## PDE1C – phosphodiesterase 1C, calmodulin-dependent 70kDa in Equus caballus

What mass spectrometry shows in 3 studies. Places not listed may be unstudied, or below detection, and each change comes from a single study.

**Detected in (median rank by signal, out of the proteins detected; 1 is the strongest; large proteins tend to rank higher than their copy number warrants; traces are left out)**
* right atrium [no. 1400 of 3900 (2 studies)]
* left ventricle [no. 1400 of 3600 (2 studies, 1300 to 1500)]
* right ventricle [no. 1600 of 4600 (1 study)]
* left atrium [no. 1500 of 3100 (3 studies, 1000 to 1600)]